Title: NOL12 Nucleolar protein 12, Gallus gallus

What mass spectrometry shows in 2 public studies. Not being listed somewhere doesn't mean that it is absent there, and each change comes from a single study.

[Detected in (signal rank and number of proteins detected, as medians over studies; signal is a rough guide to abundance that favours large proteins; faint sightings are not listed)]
* chondrogenic micromass culture: #3300 of 5900 (1 study)
* DT40 cells: #4000 of 6100 (1 study)

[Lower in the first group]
* chondrogenic micromass cultures from chicken embryonic limb bud chondroprogenitor cells | day 6 vs day 1 of chondrogenic culture | quantified only in Day 1 (n=3)